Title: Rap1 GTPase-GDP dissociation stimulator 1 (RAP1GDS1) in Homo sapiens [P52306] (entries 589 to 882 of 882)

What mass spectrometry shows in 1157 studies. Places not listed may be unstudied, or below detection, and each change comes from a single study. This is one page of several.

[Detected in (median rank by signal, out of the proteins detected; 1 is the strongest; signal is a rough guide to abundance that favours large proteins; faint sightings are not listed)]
- Expi293F cells: #2000 of 3400 (1 study)
- epidermis of skin equivalent: #2100 of 3700 (1 study)
- iris: #1800 of 2800 (1 study)
- A549-ACE2 cells (Homo sapiens with Severe acute respiratory syndrome-related coronavirus): #2600 of 5700 (1 study)
- gingival crevicular fluid (Homo sapiens with microbial community): #1700 of 2500 (1 study)
- NIH:OVCAR-3 cells: #2400 of 4900 (1 study)
- QBI-293 cells: #2900 of 7000 (1 study)
- cardiac organoids: #2500 of 5200 (2 studies)
- colorectal tumor: #2500 of 5100 (4 studies, 1800 to 2800)
- neutrophils: #1900 of 3100 (4 studies, 1800 to 2200)
- tumor-associated macrophages: #2400 of 4700 (2 studies, 1400 to 3300)
- HPAF-II cells: #2200 of 3800 (2 studies, 1700 to 2700)
- thyroid gland: #2200 of 4000 (1 study)
- teratoma: #2100 of 3400 (1 study)
- ERα-CALUX cells: #2400 of 4700 (1 study)
- CuFi-5 cells: #2200 of 3700 (1 study)
- HepAD38 cells: #2400 of 4400 (1 study)
- MDA-MB-415 cells: #2300 of 4000 (1 study)
- H1975 cells: #2000 of 3000 (1 study)
- OVSAHO cells: #2500 of 5000 (1 study)
- CHME3 cells: #2200 of 3800 (1 study)
- Flp-In T-REx 293 cells: #3300 of 8300 (1 study)
- acute myeloid leukemia cells: #2400 of 4300 (1 study)
- ABC-1 cells: #2100 of 3300 (1 study)
- gastric cancer cell lines: #3200 of 7500 (1 study)
- cartilage chondrocytes: #2000 of 3100 (1 study)
- cardiac microtissue: #2100 of 3300 (1 study)
- NT2-D1 cells: #2500 of 4800 (1 study)
- MCF7-TR cells: #2100 of 3100 (1 study)
- NCI-H23 cells: #2900 of 6100 (2 studies, 2400 to 3300)
- NCI-H292 cells: #2800 of 6000 (1 study)
- C-28/I2 cells: #2300 of 3800 (1 study)
- liver metastasis: #3100 of 7000 (1 study)
- diffuse intrinsic pontine glioma cells: #2300 of 3800 (1 study)
- BeWo b30 cells: #2400 of 4000 (1 study)
- pelvis bone marrow: #2800 of 5500 (1 study)
- RPMI-8226 cells: #2900 of 6200 (2 studies, 2800 to 3100)
- KM12L4a cells: #2800 of 5600 (1 study)
- hepatocytes: #2300 of 3700 (2 studies, 1900 to 2700)
- LP-1 cells: #3400 of 8100 (1 study)
- exocrine pancreas: #2900 of 5800 (2 studies)
- iPSC-derived endothelial cells: #3100 of 6700 (1 study)
- pancreas: #3000 of 6300 (2 studies, 2500 to 3500)
- DAOY cells: #2900 of 5900 (2 studies, 2800 to 3000)
- HFF cells infected with parasites (Toxoplasma gondii with Homo sapiens): #2400 of 4000 (1 study)
- HMC3 cells: #3400 of 8100 (2 studies, 2400 to 4400)
- oral squamous cell carcinoma: #2600 of 4600 (1 study)
- femoral artery: #2300 of 3600 (1 study)
- tumor: #3000 of 6200 (1 study)
- rectal cancer: #2400 of 4000 (1 study)
- hepatocyte spheroids: #2300 of 3400 (2 studies, 2100 to 2400)
- kidney cortex: #3100 of 6200 (1 study)
- Huh7 cells (Homo sapiens with SARS coronavirus): #3100 of 6500 (1 study)
- 293T cells: #2900 of 5400 (2 studies, 2200 to 3500)
- Calu-3 cells: #3400 of 7400 (2 studies, 3300 to 3400)
- VCaP cells: #3300 of 7100 (1 study)
- K029A cells: #3200 of 6600 (1 study)
- kidney: #2600 of 4500 (3 studies, 2600 to 3400)
- colon goblet cells: #3200 of 6800 (1 study)
- pelvis: #2900 of 5400 (1 study)
- 293T cells (Homo sapiens with Severe acute respiratory syndrome coronavirus 2): #3500 of 7600 (1 study)
- skin: #2600 of 4100 (6 studies, 1400 to 3100)
- intestinal organoid monolayers (Homo sapiens with microbial community): #3200 of 6300 (1 study)
- transplanted colon organoids: #3300 of 6700 (1 study)
- JHOC-5 cells: #3400 of 6900 (2 studies, 2500 to 4200)
- OV231 cells: #3400 of 7200 (1 study)
- valve interstitial cells: #3500 of 7600 (1 study)
- HEK293A cells: #2700 of 4400 (1 study)
- NCI-H2030 cells: #3100 of 5600 (2 studies, 2900 to 3300)
- AC16 cells (Homo sapiens with Severe acute respiratory syndrome coronavirus 2): #2700 of 4400 (1 study)
- nasal epithelium ALI culture (Homo sapiens with Severe acute respiratory syndrome coronavirus 2): #2700 of 4300 (1 study)
- ileum: #2500 of 3500 (1 study)
- Huh7 cells (Homo sapiens with MERS coronavirus): #3500 of 6900 (1 study)
- nasal epithelium ALI culture: #2700 of 4300 (1 study)
- primary hepatocytes: #3100 of 5400 (2 studies, 2800 to 3300)
- naive pluripotent stem cells: #2700 of 4300 (1 study)
- SNU-423 cells: #3400 of 6600 (1 study)
- vertebra bone marrow: #3100 of 5400 (1 study)
- kidney organoids: #2600 of 3800 (2 studies, 2400 to 2800)
- BT-20 cells: #3300 of 6000 (2 studies, 2600 to 4000)
- Hep3B2.1-7 cells: #3400 of 6600 (1 study)
- blastocyst: #3200 of 5800 (1 study)
- HEL cells: #3200 of 5500 (1 study)
- skull bone marrow: #2800 of 4300 (1 study)
- endometrium: #2700 of 4000 (1 study)
- SK-N-SH cells (Homo sapiens with Severe acute respiratory syndrome coronavirus 2): #2900 of 4600 (1 study)
- 451Lu cells: #2700 of 4000 (1 study)
- left atrium: #3100 of 5300 (1 study)
- right atrium: #3200 of 5200 (2 studies, 2900 to 3400)
- left ventricle: #3400 of 6200 (3 studies, 3100 to 3900)
- colorectal adenoma: #3200 of 5200 (2 studies, 3000 to 3300)
- jejunal mucosa: #3500 of 6400 (1 study)
- trophectoderm-like cells: #4100 of 8600 (1 study)
- Huh7 cells (Homo sapiens with Severe acute respiratory syndrome coronavirus 2): #3800 of 7600 (1 study)
- HCC1937 cells: #2800 of 4100 (1 study)
- thoracic aorta: #3700 of 6800 (1 study)
- ovarian carcinoma: #3000 of 4400 (1 study)
- MNT-1 cells: #3500 of 5800 (2 studies, 1800 to 5100)
- HK-2 cells (Homo sapiens with Severe acute respiratory syndrome coronavirus 2): #3000 of 4300 (1 study)
- COR-L24 cells: #4300 of 8500 (1 study)
- KYSE-270 cells: #4200 of 8300 (1 study)
- pluripotent stem cells: #3600 of 5600 (1 study)
- N/TERT-1 keratinocytes: #4100 of 6900 (1 study)
- skin tumor: #4000 of 6500 (1 study)
- fibroblasts (Homo sapiens with Human betaherpesvirus 5): #4200 of 6900 (1 study)
- adrenal gland: #4300 of 6900 (2 studies, 4200 to 4500)
- KM12 cells: #4400 of 6700 (1 study)
- PEO1 cells: #4400 of 6300 (1 study)

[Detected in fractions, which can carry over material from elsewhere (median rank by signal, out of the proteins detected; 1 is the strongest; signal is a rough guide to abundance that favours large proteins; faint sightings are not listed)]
- fibroblasts, cytosol: #340 of 6100 (1 study)
- fibroblasts, cytosol (Homo sapiens with Murine respirovirus): #340 of 5900 (1 study)
- cerebral cortex, synaptoneurosomes: #440 of 5400 (1 study)
- fetal cortex cerebroids, insoluble extracellular matrix fraction: #310 of 2500 (1 study)
- white matter, extracellular vesicles: #370 of 3500 (1 study)
- iPSC-derived cortical neurons, insoluble fraction: #390 of 3200 (1 study)
- spinal cord, synaptoneurosomes: #520 of 5500 (1 study)
- IMR-90 cells, insoluble fraction: #620 of 7300 (1 study)
- MDS-L cells, nucleus: #370 of 2400 (1 study)
- IMR-90 cells, soluble fraction: #640 of 7100 (1 study)
- brain white matter, myelin: #560 of 4600 (1 study)
- HEK293F cells, cytoplasm: #660 of 5700 (1 study)
- Jurkat cells, extracellular vesicles: #600 of 4100 (2 studies, 170 to 1000)
- retina, RIPA buffer extract: #640 of 4600 (1 study)
- prefrontal cortex, large extracellular vesicles: #310 of 1100 (1 study)
- angular gyrus, sarkosyl-insoluble fraction: #850 of 7500 (1 study)
- brain, sarkosyl-insoluble fraction: #520 of 2500 (1 study)
- MDA-MB-231 cells, cytosol: #710 of 4200 (1 study)
- angular gyrus, Sarkosyl-soluble fraction: #710 of 4000 (1 study)
- retina, lysis buffer extract: #750 of 4400 (1 study)
- MOLM-13 cells, mitochondria: #540 of 2100 (1 study)
- MDA-MB-231 cells, extracellular vesicles: #560 of 2100 (1 study)
- MCF10A cells, extracellular vesicles: #560 of 2100 (1 study)
- HUVEC, culture medium: #760 of 3100 (1 study)
- hippocampus, lysis buffer extract: #920 of 4300 (1 study)
- virions (Human betaherpesvirus 5 with Homo sapiens): #740 of 2800 (1 study)
- iPSC-derived astrocytes, extracellular vesicles: #900 of 3600 (1 study)
- fetal cortex cerebroids, cellular CHAPS-soluble fraction: #790 of 2700 (1 study)
- KE-37 cells, centrosomes: #850 of 3000 (1 study)
- iPSC-derived astrocytes, extracellular vesicles (Homo sapiens with JC polyomavirus): #990 of 3600 (1 study)
- LNCaP cells, extracellular vesicles: #1000 of 3800 (1 study)
- BEAS-2B cells, cytoplasm: #1100 of 3800 (1 study)
- MDA-MB-231 cells, membranes: #1200 of 4300 (1 study)
- BLaER1 cells, chromatin: #1300 of 4800 (1 study)
- foreskin fibroblasts, cytoplasm: #1400 of 5900 (1 study)
- Huh7 cells, cytoplasm: #1500 of 5700 (1 study)
- HBEC34-KT cells, culture medium: #1400 of 5000 (1 study)
- K562 cells, NP-40-soluble fraction: #1500 of 5400 (1 study)
- metastatic melanoma tissue, extracellular vesicles: #1700 of 6000 (1 study)
- engineered vascular tissue, soluble extract: #2000 of 8100 (1 study)
- HEK293T cells, microsomes: #1900 of 6400 (1 study)

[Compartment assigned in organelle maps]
- cytosol: U2OS cells, NCI-H1568 cells, NCI-H2009 cells, Flp-In 293 cells, HFFF2 cells, HEK293 cells, SGBS preadipocytes, THP-1 cells, iNeurons, iPSC-CMs, CFBE41o- cells, A549 cells
- cytoplasm: MRC-5 cells, fibroblasts, liver

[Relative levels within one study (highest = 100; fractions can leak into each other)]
- pleura cancer cell lines 100, haematopoietic and lymphoid cancer cell lines 82, thyroid cancer cells 82, kidney cancer cell lines 75, down to liver cancer cell lines 34
- cortical neurons 100, neural progenitor cells 58, induced pluripotent stem cells 30
- liver sinusoidal endothelial cells 100, hepatic stellate cells 73, Kupffer cells 41, hepatocytes 15
- foreskin fibroblasts 100, embryoid bodies 47, induced pluripotent stem cells 30
- RKO cells 100, HT-29 cells 65, induced pluripotent stem cells 49
- foreskin fibroblasts 100, embryoid bodies 50, embryonic stem cells 46
- foreskin fibroblasts 100, embryoid bodies 40, embryonic stem cells 34
- MM1 cells 100, PL-21 cells 82, ME-1 cells 78, SKM-1 cells 75, down to KG-1 cells 23
- SH-4 cells 100, SK-MEL-1 cells 42, RPMI-7951 cells 35, A375 cells 32, down to G-361 cells 12
- Jurkat cells 100, CCRF-CEM cells 94, DND-41 cells 93, TALL-104 cells 92, down to MHH-CALL-2 cells 24
- TT cells 100, SU.86.86 cells 39, COR-L24 cells 19, KYSE-270 cells 17
- foreskin fibroblasts 100, embryonic stem cells 32
- Jurkat cells 100, CAL-33 cells 39, SK-N-AS cells 37, HEK293T cells 25
- RPE1 cells 100, HCT116 cells 70, HEK293T cells 56, U2OS cells 53
- PH5CH hepatocytes 100, SNU-387 cells 78, HepG2 cells 73, HLF cells 68, down to Huh7 cells 35
- Jurkat cells 100, BLM cells 78, SK-MEL-147 cells 54, SK-MEL-2 cells 53, down to NCI-H2030 cells 18
- H929 cells extracellular vesicles 100, MM.1S cells extracellular vesicles 28, U266 cells extracellular vesicles 11
- PH5CM-LTb1 cells 100, PH5CH-LTm cells 93, PH5CH cells 78, SNU-387 cells 60, down to Huh7 cells 28
- pancreatic stellate cells 100, PANC-1 and stellate cell co-culture 45, PANC-1 cells 36
- KURAMOCHI cells 100, SK-OV-3 cells 90, A2780 cells 62, ES-2 cells 44, down to CaOV3 cells 17
- fractions of neural stem cells: cytosol 100, whole 88, nucleus 38
- NOMO-1 cells 100, K562 cells 49, MOLM-16 cells 40
- fractions of HEK293T cells: whole 100, microsomes 78, REEP5-positive ER membrane vesicles 57
- fractions of HEK293T cells: whole 100, microsomes 68, SEC61b-positive ER membrane vesicles 39
- fractions of MDA-MB-231 cells: motile vesicles 100, blebbisomes 94, large extracellular vesicles 64, small extracellular vesicles 40

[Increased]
- human A549 lung adenocarcinoma cells pre-treated with interferon alpha | RTCB knockout vs non-targeting control, both pre-treated with interferon alpha | quantified only in RTCB KO (n=4)
- primary B cells isolated from human peripheral blood and cultured | EBV infection (7 days) vs uninfected | 1.3x (n=3)
- chromatin fraction of human BLaER1 cells | 24 h after induction vs uninduced, both DMSO vehicle | 1.5x (n=3)
- surgically resected breast tissue from patients with triple-negative breast cancer | triple-negative breast tumor vs matched adjacent non-tumor tissue | 1.6x (n=9)
- human Calu-3 cells | SARS-CoV-2 infection (24 h) vs mock | 1.7x (n=3)
- human cerebral organoids derived from stem cells | day 43 vs day 0 of differentiation | 1.3x (n=4)
- human cerebral organoids derived from stem cells | day 70 vs day 0 of differentiation | 1.7x (n=4)
- human cerebral organoids derived from stem cells | day 120 vs day 0 of differentiation | 1.9x (n=4)
- 10-week cortical organoids differentiated from human induced pluripotent stem cells vs human induced pluripotent stem cells (UCLiOO017-A-1 line) | cortical organoids (IDMA medium) vs undifferentiated iPSCs | 7x (n=3)
- 10-week cortical organoids differentiated from human induced pluripotent stem cells vs human induced pluripotent stem cells (UCLiOO017-A-1 line) | cortical organoids (BrainPhys medium) vs undifferentiated iPSCs | 8.2x (n=3)
- embryoid bodies differentiated from human hi12 iPSCs vs human hi12 induced pluripotent stem cells | embryoid bodies vs iPSCs | 1.5x (n=3)
- patient-derived GNS166 glioma stem cells cultured as adherent neural stem cell cultures | 5 µM FRB44 vs untreated | 1.6x (n=4)
- human induced pluripotent stem cells undergoing hepatogenic differentiation | day 12 of hepatogenic differentiation vs day 0 undifferentiated | 2.2x (n=4)
- human hiPSC-derived Ngn2-induced neurons vs human hiPSCs | Ngn2-induced neurons (18 days) vs hiPSCs | 4.9x (n=2)
- H9 human embryonic stem cells differentiating into induced neurons by NGN2 induction | day 2 vs day 0 of neuronal differentiation | 1.7x (n=2)
- H9 human embryonic stem cells differentiating into induced neurons by NGN2 induction | day 4 vs day 0 of neuronal differentiation | 2x (n=2)
- H9 human embryonic stem cells differentiating into induced neurons by NGN2 induction | day 6 vs day 0 of neuronal differentiation | 2.3x (n=2)
- H9 human embryonic stem cells differentiating into induced neurons by NGN2 induction | day 8 vs day 0 of neuronal differentiation | 2.9x (n=2); this study has 2 more such comparisons
- human iPSC-derived NGN2-induced glial-free excitatory neurons (igNeurons) differentiated from iPSCs | 9 days of differentiation vs undifferentiated iPSCs | 7.1x (n=3)
- human iPSC-derived NGN2-induced glial-free excitatory neurons (igNeurons) differentiated from iPSCs | day 40 neurons vs undifferentiated iPSCs | 11x (n=3)
- human iPSC-derived cells carrying doxycycline-inducible NGN2, cultured feeder-free | day 7 of neuronal induction vs undifferentiated iPSCs | 3.8x (n=3)
- human iPSC-derived cells carrying doxycycline-inducible NGN2, cultured feeder-free | day 14 of neuronal induction vs undifferentiated iPSCs | 3.5x (n=3)
- decellularized extracellular matrix deposited by iPSC-derived cardiac fibroblasts | pro-fibrotic conditions (no bFGF, higher seeding density) vs control (bFGF) | 2x (n=3)
- human iPSC-derived cardiomyocytes | day 60 vs day 5 of maturation, wild type | 3x (n=3)
- human iPSC-derived cardiomyocytes | day 60 vs day 5 of maturation, cTnC D65A mutant | 4.7x (n=3)
- human iPSC-derived endothelial cells vs human induced pluripotent stem cells | iPSC-derived endothelial cells (day 21) vs undifferentiated iPSCs | 2.6x (n=3)
- human induced pluripotent stem cells differentiated into keratinocytes in culture | day 17 of differentiation vs day 0 | 1.9x (n=5)
- human KOLF2.1J iPSCs differentiated into neurons in culture | day 3 of neuronal differentiation vs undifferentiated iPSCs | 2.4x (n=5)
- human KOLF2.1J iPSCs differentiated into neurons in culture | day 7 of neuronal differentiation vs undifferentiated iPSCs | 4x (n=5)
- human KOLF2.1J iPSCs differentiated into neurons in culture | day 10 of neuronal differentiation vs undifferentiated iPSCs | 5.5x (n=5)
- human KOLF2.1J iPSCs differentiated into neurons in culture | day 14 of neuronal differentiation vs undifferentiated iPSCs | 6x (n=5); this study has 2 more such comparisons
- human NGN3-inducible iPSC-derived neurons (NGN3m line) differentiated in culture | day 3 vs day 0 of doxycycline-induced NGN3 differentiation | 2.5x (n=3)
- human NGN3-inducible iPSC-derived neurons (NGN3m line) differentiated in culture | day 5 vs day 0 of doxycycline-induced NGN3 differentiation | 2.2x (n=3)
- lysosomes isolated by Lyso-IP from human K562 CRISPRi cells (total lysosomal extract) | ATP6V1E1 knockdown vs non-targeting control | 1.7x (n=3)
- human K562 chronic myeloid leukemia cells and their imatinib-resistant derivative ImR | imatinib-resistant ImR vs parental K562, both drug-free | 2.6x (n=4)
- human MO3.13 oligodendroglial cell line | PMA (96 h) vs untreated | 1.8x (n=3)
- formalin-fixed paraffin-embedded pancreas tissue from people | pancreatoblastoma vs normal | 2x (n=9)
- human RD-ES Ewing sarcoma cells with doxycycline-inducible EWSR1-FLI1 shRNA | doxycycline-induced EWSR1-FLI1 knockdown vs untreated | 1.5x (n=3)
- human RPE1 cells arrested in G1 with palbociclib | palbociclib alone (enlarged) vs palbociclib plus Torin1 for 6 days | 1.4x (n=3)
- human RPE1 cells arrested in G1 with palbociclib | enlarged cells vs contact-inhibited cells, both in palbociclib for 6 days | 1.5x (n=3)
- human pluripotent stem cells differentiating into cerebral organoids | 4 days vs 0 min of differentiation | 1.4x (n=4)
- human pluripotent stem cells differentiating into cerebral organoids | 8 days vs 0 min of differentiation | 1.5x (n=4)
- intact dorsal forebrain-enriched telencephalic organoids grown from human H9 embryonic stem cells | day 90 vs day 60 | 1.5x (n=3)

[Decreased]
- angular gyrus of human brain, sarkosyl-insoluble fraction | Alzheimer's disease vs age-matched controls | 1.7x (n=44)
- human bone marrow-derived mesenchymal stromal cells expanded in culture | adipogenic differentiation (14 days) vs undifferentiated | 2.2x (n=5)
- cultured human cells | STM METTL3 inhibitor vs DMSO | 1.4x (n=4)
- human neocortex-derived neuroepithelial stem cell cultures | 30 days of differentiation vs undifferentiated stem cells | 2.1x (n=3)
- human neocortex-derived neuroepithelial stem cell cultures | 60 days of differentiation vs undifferentiated stem cells | 2.5x (n=3)
- human neocortex-derived neuroepithelial stem cell cultures | 90 days of differentiation vs undifferentiated stem cells | 1.7x (n=3)
- human neocortex-derived neuroepithelial stem cell cultures | 120 days of differentiation vs undifferentiated stem cells | 2.9x (n=2)
- frontal cortex tissue homogenates from human donors | Alzheimer's disease (Braak 4-6) vs non-demented controls (Braak 0-3) | 1.6x (n=30)
- frontal cortex tissue homogenates from human donors | cerebral amyloid angiopathy vs non-demented controls (Braak 0-3) | 1.7x (n=5)
- human HEK293 cells | MRPS27 knockout vs wild type | 1.7x (n=4)
- human HEK293 wild-type cells | hypoxia (1% O2, 1 week) vs normoxia (21% O2) | 1.6x (n=3)
- human HEK293T cells | NDUFB10 knockout vs wild type | 1.6x (n=3)
- human HFF-1 foreskin fibroblasts | HCMV infection (72 h) vs mock, in wild-type cells | 1.6x (n=4)
- human HFFF-TERT fibroblasts | MG132 (from 2 h after infection) vs no MG132, in vaccinia virus infection at 12 h | 1.5x (n=3)
- human imBMEP-A immortalized bone marrow erythroid progenitor cells | day 7 vs day 0 of differentiation | 4.8x (n=8)
- human induced pluripotent stem cells 201B7 vs human dermal fibroblasts HDF1388 in culture | iPSC 201B7 vs parental dermal fibroblasts | 3x (n=3)
- infrarenal abdominal aorta tissue from human adults | aneurysm tissue without thrombus vs control aorta | 1.7x (n=5)
- human Ff-I01 iPSCs differentiated into hepatocyte-like cells in 2D culture | day 7 of differentiation vs day 0 iPSCs | 2.6x (n=3)
- human Ff-I01 iPSCs differentiated into hepatocyte-like cells in 2D culture | day 9 of differentiation vs day 0 iPSCs | 2.7x (n=3)
- human Ff-I01 iPSCs differentiated into hepatocyte-like cells in 2D culture | day 11 of differentiation vs day 0 iPSCs | 2.7x (n=3)
- human Ff-I01 iPSCs differentiated into hepatocyte-like cells in 2D culture | day 13 of differentiation vs day 0 iPSCs | 2.3x (n=3); this study has 2 more such comparisons
- human jejunal enteroids derived from adult stem cells | apical-out suspension culture vs Matrigel culture, both in differentiation medium for 6 days | 1.8x (n=4)
- human K562 cells stably transduced with a lentiviral vector | LIN28A overexpression vs empty vector | 1.4x (n=3)
- immortalized human KM155C25 skeletal muscle satellite cells | differentiation day 3 (72 h) vs proliferating myoblasts (day -1) | 1.3x (n=3)
- human LM3 hepatocellular carcinoma cells | MALAT1 knockdown vs negative control | 1.5x (n=3)
- human MDA-MB-231 triple-negative breast cancer cells | radioresistant vs parental (radiosensitive) | 4.1x (n=3)
- human PaTu-8902 pancreatic cancer cells | 5 uM brequinar (24 h) vs DMSO | 1.4x (n=3)
- human PaTu-8902 pancreatic cancer cells | 500 nM brequinar (7 days) vs DMSO | 2.1x (n=3)
- human PaTu-8902 pancreatic cancer cells | 5 uM brequinar (7 days) vs DMSO | 2.6x (n=3)
- human SH-SY5Y neuroblastoma cells | retinoic acid in 10% FBS for 6 days vs undifferentiated | 1.5x (n=3)
- patient-derived SU-DIPGXIII diffuse midline glioma cells | FB23-2 (8 µM, 24 h) vs DMSO | 2x (n=3)
- human SW620 colorectal adenocarcinoma cells vs human SW480 colorectal adenocarcinoma cells | SW620 vs SW480 cells | 1.5x (n=3)
- in vitro stimulated primary human T cells | chronic vs acute stimulation at day 6 | 1.7x (n=3)
- human U-2 OS osteosarcoma cells | 32 °C vs 37 °C in non-silencing control cells | 1.6x (n=4)
- human WERI-RB1 retinoblastoma cells | etoposide-resistant WERI-ETOR vs parental WERI-RB1 | 2x (n=5)

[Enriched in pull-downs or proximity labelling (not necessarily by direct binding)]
- streptavidin pull-downs of BioID-labelled proteins from human Flp-In T-REx 293 cells | PIH1D1 BioID vs EGFP BioID, with FBS | quantified only in PIH1D1 FBS (n=3)
- streptavidin pull-downs of BioID-labelled proteins from human Flp-In T-REx 293 cells | PIH1D1 BioID vs EGFP BioID, starvation | 7.7x (n=3)
- streptavidin pull-downs of BioID-labelled proteins from human Flp-In T-REx 293 cells | RPAP3 BioID vs EGFP BioID, with FBS | quantified only in RPAP3 FBS (n=3)
- streptavidin pull-downs of BioID-labelled proteins from human Flp-In T-REx 293 cells | RPAP3 BioID vs EGFP BioID, starvation | 37x (n=3)
- anti-FLAG pull-downs from human HEK293 cells stably expressing Gαq with doxycycline-inducible FLAG-RhoA | FLAG-RhoA induced with doxycycline vs no doxycycline | quantified only in RhoA induced (n=3)
- acyl-biotin exchange streptavidin pull-downs from human HEK293 cells | hydroxylamine-treated (S-palmitoylated protein enrichment) vs no hydroxylamine control | quantified only in hydroxylamine (n=4)
- streptavidin pull-downs from human HEK293T (Flp-In T-REx 293) cells with tetracycline-induced expression of the biotin ligase BirA*, grown with biotin | PSMC2-BirA* pull-down vs BirA* alone | 4.3x (n=4)
- anti-FLAG pull-downs from human MDA-MB-231 cells | Flag-UBL3 pull-down vs Flag empty vector | 39x (n=3)

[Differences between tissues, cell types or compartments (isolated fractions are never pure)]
- Homo sapiens | cancer-associated fibroblasts vs cancer cell lines | 2.7x higher (n=3)
- Homo sapiens CD4+ T cells | nucleus vs cytosol, resting cells | 4.5x lower (n=3)
- Homo sapiens CD4+ T cells | membrane/organelle fraction vs cytosol, resting cells | 4x lower (n=3)
- cortical brain tissue of healthy adult humans | isolated cerebral vessels vs bulk cortical tissue | 2.1x lower (n=4)
- conditioned medium of human DiFi colorectal cancer cells | supermeres vs extracellular vesicle pellet, 2D culture | quantified only in Supermere 2D (n=3)
- Homo sapiens | embryonic stem cells vs foreskin fibroblasts | 3.1x lower (n=3)
- Homo sapiens | fibroblasts vs iPSCs | 3.4x higher (n=3)
- Homo sapiens | foreskin fibroblasts vs H9 embryonic stem cells | 2.1x higher (n=3)
- Homo sapiens | foreskin fibroblasts vs HS980 embryonic stem cells | 2.9x higher (n=3)
- Homo sapiens foreskin fibroblasts | nuclear vs cytoplasmic fraction, mock-infected | 19x lower (n=3)
- human HEK293T cells expressing cleavable epitope-tagged REEP5 | microsomes vs cell lysate | 1.4x lower (n=3)
- human HEK293T cells expressing cleavable epitope-tagged SEC61b | microsomes vs cell lysate | 1.5x lower (n=3)
- Homo sapiens | hepatic stellate cells vs hepatocytes | 4.2x higher (n=3)
- Homo sapiens | HLE cells vs PH5CH hepatocytes | 1.6x lower (n=3)
- Homo sapiens | HT-29 cells vs iPSCs | 1.3x higher (n=3)
- Homo sapiens | HUVECs vs iPSCs | 3.3x higher (n=3)
- Homo sapiens iPSC-derived cortical neurons | neurites vs somata, wild-type ZNF804A | 1.7x higher (n=5)
- Homo sapiens | KURAMOCHI vs OVSAHO cells | 2.6x higher (n=6)
- Homo sapiens | KURAMOCHI vs NIHOVCAR3 cells | 2.3x higher (n=6)
- Homo sapiens | KURAMOCHI vs CAOV3 cells | 5.4x higher (n=6)
- sorted cells of the IDH1-mutant astrocytoma-derived line LGG275 after growth factor withdrawal | CD44-negative GLAST-negative oligodendrocyte-like cells vs CD44-positive GLAST-positive astrocyte-like cells | 1.7x lower (n=3)
- Homo sapiens | liver sinusoidal endothelial cells vs hepatocytes | 6.7x higher (n=3)
- extracellular vesicles from human MDA-MB-231 breast cancer cells | MoVes vs small EVs | 2.5x higher (n=3)
- human neural stem cells | nucleus vs whole cell input | 2.3x lower (n=4)
- human neural stem cells | nucleus vs cytosol | 2.6x lower (n=4)
- Homo sapiens | stroma vs tumor epithelium | 1.6x higher (n=15)
- Homo sapiens | RKO cells vs iPSCs | 2x higher (n=3)
- Homo sapiens | fibroblast-like synoviocytes vs mesenchymal stromal cells | 2.7x lower (n=5)
- Homo sapiens trophectoderm stem cells | extruded nanovesicles vs whole cell lysate | 5.8x lower (n=5)
- Homo sapiens white matter | purified myelin vs white matter homogenate | 5.1x lower (n=2)
- laser-microdissected formalin-fixed post-mortem human brain tissue | white matter vs cortex in control brain | 1.8x higher (n=3)

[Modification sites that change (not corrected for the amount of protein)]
- S597 phosphorylation (P52306): human cardiac myocytes (HCM) in culture | 10% serum (10 min) vs untreated | 1.6x higher (n=4)